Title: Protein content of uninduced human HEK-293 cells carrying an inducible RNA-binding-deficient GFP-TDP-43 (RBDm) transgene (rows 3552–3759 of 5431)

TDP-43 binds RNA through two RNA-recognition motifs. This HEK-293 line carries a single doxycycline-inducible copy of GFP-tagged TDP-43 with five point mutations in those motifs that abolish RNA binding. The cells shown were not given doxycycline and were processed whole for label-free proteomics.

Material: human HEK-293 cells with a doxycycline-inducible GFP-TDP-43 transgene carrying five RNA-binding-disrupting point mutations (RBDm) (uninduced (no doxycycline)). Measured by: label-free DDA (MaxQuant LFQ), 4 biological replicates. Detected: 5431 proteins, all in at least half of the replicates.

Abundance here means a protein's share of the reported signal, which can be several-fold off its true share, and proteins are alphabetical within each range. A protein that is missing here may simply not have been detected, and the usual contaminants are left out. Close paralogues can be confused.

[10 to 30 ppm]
• ABCF3 (ATP-binding cassette sub-family F member 3) [Q9NUQ8]
• ABL2 (Tyrosine-protein kinase ABL2) [P42684]
• ACOT13 (Acyl-coenzyme A thioesterase 13) [Q9NPJ3]
• ACYP1 (Acylphosphatase-1) [P07311]
• ADAMTS5 (A disintegrin and metalloproteinase with thrombospondin motifs 5) [Q9UNA0]
• ADGRL2 (Adhesion G protein-coupled receptor L2) [O95490]
• ADO (2-aminoethanethiol dioxygenase) [Q96SZ5]
• ANKMY2 (Ankyrin repeat and MYND domain-containing protein 2) [Q8IV38]
• ARFIP2 (Arfaptin-2) [P53365]
• ARL15 (ADP-ribosylation factor-like protein 15) [Q9NXU5]
• ATE1 (Arginyl-tRNA--protein transferase 1) [O95260]
• ATG16L1 (Autophagy-related protein 16-1) [Q676U5]
• ATG5 (Autophagy protein 5) [Q9H1Y0]
• ATP5MF (ATP synthase F(0) complex subunit f, mitochondrial) [P56134]
• ATP6V1F (V-type proton ATPase subunit F) [Q16864]
• BCAT2 (Branched-chain-amino-acid aminotransferase, mitochondrial) [O15382]
• BCKDK (Branched-chain alpha-ketoacid dehydrogenase kinase) [O14874]
• CA8 (Carbonic anhydrase-related protein) [P35219]
• CALCOCO1 (Calcium-binding and coiled-coil domain-containing protein 1) [Q9P1Z2]
• CAPN7 (Calpain-7) [Q9Y6W3]
• CARMIL2 (Capping protein, Arp2/3 and myosin-I linker protein 2) [Q6F5E8]
• CBX8 (Chromobox protein homolog 8) [Q9HC52]
• CC2D1B (Coiled-coil and C2 domain-containing protein 1B) [Q5T0F9]
• CCDC137 (Coiled-coil domain-containing protein 137) [Q6PK04]
• CCDC25 (Coiled-coil domain-containing protein 25) [Q86WR0]
• CCDC51 (Mitochondrial potassium channel) [Q96ER9]
• CCDC91 (Coiled-coil domain-containing protein 91) [Q7Z6B0]
• CD320 (CD320 antigen) [Q9NPF0]
• CD99 (CD99 antigen) [P14209]
• CDC42EP1 (Cdc42 effector protein 1) [Q00587]
• CFDP1 (Craniofacial development protein 1) [Q9UEE9]
• CHMP7 (Charged multivesicular body protein 7) [Q8WUX9]
• CLGN (Calmegin) [O14967]
• CLSPN (Claspin) [Q9HAW4]
• CNNM3 (Metal transporter CNNM3) [Q8NE01]
• COQ5 (2-methoxy-6-polyprenyl-1,4-benzoquinol methylase, mitochondrial) [Q5HYK3]
• COQ8B (Atypical kinase COQ8B, mitochondrial) [Q96D53]
• CRMP1 (Dihydropyrimidinase-related protein 1) [Q14194]
• CSNK1G3 (Casein kinase I isoform gamma-3) [Q9Y6M4]
• CTDSPL2 (CTD small phosphatase-like protein 2) [Q05D32]
• CTSL (Procathepsin L) [P07711]
• CUEDC2 (CUE domain-containing protein 2) [Q9H467]
• DBR1 (Lariat debranching enzyme) [Q9UK59]
• DCAF8 (DDB1- and CUL4-associated factor 8) [Q5TAQ9]
• DCK (Deoxycytidine kinase) [P27707]
• DERA (Deoxyribose-phosphate aldolase) [Q9Y315]
• DNAAF10 (Dynein axonemal assembly factor 10) [Q96MX6]
• DNAH5 (Dynein axonemal heavy chain 5) [Q8TE73]
• DNM1 (Dynamin-1) [Q05193]
• DPH1 (2-(3-amino-3-carboxypropyl)histidine synthase subunit 1) [Q9BZG8]
• DUS1L (tRNA-dihydrouridine(16/17) synthase [NAD(P)(+)]-like) [Q6P1R4]
• EAPP (E2F-associated phosphoprotein) [Q56P03]
• EED (Polycomb protein EED) [O75530]
• EHBP1 (EH domain-binding protein 1) [Q8NDI1]
• ELMOD2 (ELMO domain-containing protein 2) [Q8IZ81]
• ERI3 (ERI1 exoribonuclease 3) [O43414]
• EXOC1 (Exocyst complex component 1) [Q9NV70]
• FAM98A (Protein FAM98A) [Q8NCA5]
• FKBP7 (Peptidyl-prolyl cis-trans isomerase FKBP7) [Q9Y680]
• FLVCR1 (Choline/ethanolamine transporter FLVCR1) [Q9Y5Y0]
• FNBP1L (Formin-binding protein 1-like) [Q5T0N5]
• GFUS (GDP-L-fucose synthase) [Q13630]
• GHITM (Growth hormone-inducible transmembrane protein) [Q9H3K2]
• GLRX (Glutaredoxin-1) [P35754]
• GNAQ (Guanine nucleotide-binding protein G(q) subunit alpha) [P50148]
• GOLPH3L (Golgi phosphoprotein 3-like) [Q9H4A5]
• GPALPP1 (GPALPP motifs-containing protein 1) [Q8IXQ4]
• GPATCH11 (G patch domain-containing protein 11) [Q8N954]
• GTF2H2C/GTF2H2 (General transcription factor IIH subunit 2-like protein) [Q6P1K8]
• GTPBP3 (5-taurinomethyluridine-[tRNA] synthase subunit GTPB3, mitochondrial) [Q969Y2]
• HAUS4 (HAUS augmin-like complex subunit 4) [Q9H6D7]
• HAUS5 (HAUS augmin-like complex subunit 5) [O94927]
• HMG20A (High mobility group protein 20A) [Q9NP66]
• HMGCL (Hydroxymethylglutaryl-CoA lyase, mitochondrial) [P35914]
• HOXA10 (Homeobox protein Hox-A10) [P31260]
• INPPL1 (Phosphatidylinositol 3,4,5-trisphosphate 5-phosphatase 2) [O15357]
• INTS7 (Integrator complex subunit 7) [Q9NVH2]
• IQGAP3 (Ras GTPase-activating-like protein IQGAP3) [Q86VI3]
• ITGA6 (Integrin alpha-6) [P23229]
• ITGAV (Integrin alpha-V) [P06756]
• ITPK1 (Inositol-tetrakisphosphate 1-kinase) [Q13572]
• JTB (Protein JTB) [O76095]
• KATNA1 (Katanin p60 ATPase-containing subunit A1) [O75449]
• KHDRBS3 (KH domain-containing, RNA-binding, signal transduction-associated protein 3) [O75525]
• KIAA0319L (Dyslexia-associated protein KIAA0319-like protein) [Q8IZA0]
• LANCL2 (LanC-like protein 2) [Q9NS86]
• LCMT2 (tRNA wybutosine-synthesizing protein 4) [O60294]
• LGMN (Legumain) [Q99538]
• LMAN2L (VIP36-like protein) [Q9H0V9]
• LPCAT2 (Lysophosphatidylcholine acyltransferase 2) [Q7L5N7]
• LSM14B (Protein LSM14 homolog B) [Q9BX40]
• LSM2 (U6 snRNA-associated Sm-like protein LSm2) [Q9Y333]
• MEAK7 (MTOR-associated protein MEAK7) [Q6P9B6]
• MED24 (Mediator of RNA polymerase II transcription subunit 24) [O75448]
• MED27 (Mediator of RNA polymerase II transcription subunit 27) [Q6P2C8]
• MFN2 (Mitofusin-2) [O95140]
• MGAT2 (Alpha-1,6-mannosyl-glycoprotein 2-beta-N-acetylglucosaminyltransferase) [Q10469]
• MIF4GD (MIF4G domain-containing protein) [A9UHW6]
• MINDY3 (Ubiquitin carboxyl-terminal hydrolase MINDY-3) [Q9H8M7]
• MINPP1 (Multiple inositol polyphosphate phosphatase 1) [Q9UNW1]
• MLF2 (Myeloid leukemia factor 2) [Q15773]
• MRPL20 (Large ribosomal subunit protein bL20m) [Q9BYC9]
• MTERF3 (Transcription termination factor 3, mitochondrial) [Q96E29]
• MTIF2 (Translation initiation factor IF-2, mitochondrial) [P46199]
• MTMR1 (Phosphatidylinositol-3-phosphate phosphatase MTMR1) [Q13613]
• MXRA7 (Matrix-remodeling-associated protein 7) [P84157]
• NACC1 (Nucleus accumbens-associated protein 1) [Q96RE7]
• NCAPG2 (Condensin-2 complex subunit G2) [Q86XI2]
• NDUFS5 (NADH dehydrogenase [ubiquinone] iron-sulfur protein 5) [O43920]
• NEMP1 (Nuclear envelope integral membrane protein 1) [O14524]
• NFYC (Nuclear transcription factor Y subunit gamma) [Q13952]
• NIPSNAP3A (Protein NipSnap homolog 3A) [Q9UFN0]
• NOA1 (Nitric oxide-associated protein 1) [Q8NC60]
• NR2F2/NR2F1 (COUP transcription factor 2) [P24468]
• NSMCE2 (E3 SUMO-protein ligase NSE2) [Q96MF7]
• NUDT12 (NAD-capped RNA hydrolase NUDT12) [Q9BQG2]
• NXT1 (NTF2-related export protein 1) [Q9UKK6]
• ORC5 (Origin recognition complex subunit 5) [O43913]
• OTULIN (Ubiquitin thioesterase otulin) [Q96BN8]
• PACS1 (Phosphofurin acidic cluster sorting protein 1) [Q6VY07]
• PANK4 (4'-phosphopantetheine phosphatase) [Q9NVE7]
• PARD6B (Partitioning defective 6 homolog beta) [Q9BYG5]
• PARVA (Alpha-parvin) [Q9NVD7]
• PATL1 (Protein PAT1 homolog 1) [Q86TB9]
• PBX2 (Pre-B-cell leukemia transcription factor 2) [P40425]
• PCK2 (Phosphoenolpyruvate carboxykinase [GTP], mitochondrial) [Q16822]
• PDRG1 (p53 and DNA damage-regulated protein 1) [Q9NUG6]
• PEX3 (Peroxisomal biogenesis factor 3) [P56589]
• PHKA1 (Phosphorylase b kinase regulatory subunit alpha, skeletal muscle isoform) [P46020]
• PIR (Pirin) [O00625]
• POLR2G (DNA-directed RNA polymerase II subunit RPB7) [P62487]
• PPP2R5A (Serine/threonine-protein phosphatase 2A 56 kDa regulatory subunit alpha isoform) [Q15172]
• PPP6R2 (Serine/threonine-protein phosphatase 6 regulatory subunit 2) [O75170]
• PRAF2 (PRA1 family protein 2) [O60831]
• PRPS2 (Ribose-phosphate pyrophosphokinase 2) [P11908]
• PSME3IP1 (PSME3-interacting protein) [Q9GZU8]
• PTBP3 (Polypyrimidine tract-binding protein 3) [O95758]
• PTPN9 (Tyrosine-protein phosphatase non-receptor type 9) [P43378]
• PYCR3 (Pyrroline-5-carboxylate reductase 3) [Q53H96]
• QSER1 (Glutamine and serine-rich protein 1) [Q2KHR3]
• RABL3 (Rab-like protein 3) [Q5HYI8]
• RALB (Ras-related protein Ral-B) [P11234]
• RAMAC (RNA guanine-N7 methyltransferase activating subunit) [Q9BTL3]
• RANGRF (Ran guanine nucleotide release factor) [Q9HD47]
• RBM5 (RNA-binding protein 5) [P52756]
• RDH14 (Retinol dehydrogenase 14) [Q9HBH5]
• RER1 (Protein RER1) [O15258]
• RFTN1 (Raftlin) [Q14699]
• RIC8A (Chaperone Ric-8A) [Q9NPQ8]
• RPP38 (Ribonuclease P protein subunit p38) [P78345]
• RPS6KA1 (Ribosomal protein S6 kinase alpha-1) [Q15418]
• RPS6KB1 (Ribosomal protein S6 kinase beta-1) [P23443]
• RPTOR (Regulatory-associated protein of mTOR) [Q8N122]
• SAP130 (Histone deacetylase complex subunit SAP130) [Q9H0E3]
• SCCPDH (Saccharopine dehydrogenase-like oxidoreductase) [Q8NBX0]
• SEH1L (Nucleoporin SEH1) [Q96EE3]
• SEPTIN8 (Septin-8) [Q92599]
• SETD1A (Histone-lysine N-methyltransferase SETD1A) [O15047]
• SH3GL2 (Endophilin-A1) [Q99962]
• SIL1 (Nucleotide exchange factor SIL1) [Q9H173]
• SLAIN2 (SLAIN motif-containing protein 2) [Q9P270]
• SLC27A2 (Long-chain fatty acid transport protein 2) [O14975]
• SLC39A10 (Zinc transporter ZIP10) [Q9ULF5]
• SLC4A2 (Anion exchange protein 2) [P04920]
• SLC7A1 (High affinity cationic amino acid transporter 1) [P30825]
• SMARCA2 (SWI/SNF-related matrix-associated actin-dependent regulator of chromatin subfamily A member 2) [P51531]
• SMC6 (Structural maintenance of chromosomes protein 6) [Q96SB8]
• SMYD5 (Protein-lysine N-trimethyltransferase SMYD5) [Q6GMV2]
• SNAPIN (SNARE-associated protein Snapin) [O95295]
• SNF8 (Vacuolar-sorting protein SNF8) [Q96H20]
• SRCAP (Helicase SRCAP) [Q6ZRS2]
• SRXN1 (Sulfiredoxin-1) [Q9BYN0]
• STBD1 (Starch-binding domain-containing protein 1) [O95210]
• STEAP3 (Metalloreductase STEAP3) [Q658P3]
• SURF4 (Surfeit locus protein 4) [O15260]
• SVIL (Supervillin) [O95425]
• SYNRG (Synergin gamma) [Q9UMZ2]
• TAMM41 (Phosphatidate cytidylyltransferase, mitochondrial) [Q96BW9]
• TBCC (Tubulin-specific chaperone C) [Q15814]
• THG1L (Probable tRNA(His) guanylyltransferase) [Q9NWX6]
• TIA1 (Cytotoxic granule associated RNA binding protein TIA1) [P31483]
• TIMM23/TIMM23B (Mitochondrial import inner membrane translocase subunit Tim23) [O14925]
• TK1 (Thymidine kinase, cytosolic) [P04183]
• TLE1 (Transducin-like enhancer protein 1) [Q04724]
• TMED5 (Transmembrane emp24 domain-containing protein 5) [Q9Y3A6]
• TMEM30A (Cell cycle control protein 50A) [Q9NV96]
• TPMT (Thiopurine S-methyltransferase) [P51580]
• TRAF2 (TNF receptor-associated factor 2) [Q12933]
• TRIM26 (Tripartite motif-containing protein 26) [Q12899]
• TSC22D4 (TSC22 domain family protein 4) [Q9Y3Q8]
• UAP1L1 (UDP-N-acetylhexosamine pyrophosphorylase-like protein 1) [Q3KQV9]
• UBE2R2 (Ubiquitin-conjugating enzyme E2 R2) [Q712K3]
• UBQLN4 (Ubiquilin-4) [Q9NRR5]
• UFSP2 (Ufm1-specific protease 2) [Q9NUQ7]
• UNG (Uracil-DNA glycosylase) [P13051]
• USP13 (Ubiquitin carboxyl-terminal hydrolase 13) [Q92995]
• USP38 (Ubiquitin carboxyl-terminal hydrolase 38) [Q8NB14]
• VCPIP1 (Deubiquitinating protein VCPIP1) [Q96JH7]
• VPS28 (Vacuolar protein sorting-associated protein 28 homolog) [Q9UK41]
• VPS33A (Vacuolar protein sorting-associated protein 33A) [Q96AX1]
• VPS8 (Vacuolar protein sorting-associated protein 8 homolog) [Q8N3P4]
• VTI1B (Vesicle transport through interaction with t-SNAREs homolog 1B) [Q9UEU0]
• WIPF2 (WAS/WASL-interacting protein family member 2) [Q8TF74]
• ZCCHC9 (Zinc finger CCHC domain-containing protein 9) [Q8N567]
• ZNF148 (Zinc finger protein 148) [Q9UQR1]
• ZNF687 (Zinc finger protein 687) [Q8N1G0]
• ZNF787 (Zinc finger protein 787) [Q6DD87]
• ZNG1A/ZNG1B/ZNG1E/… (Zinc-regulated GTPase metalloprotein activator 1A) [Q9BRT8]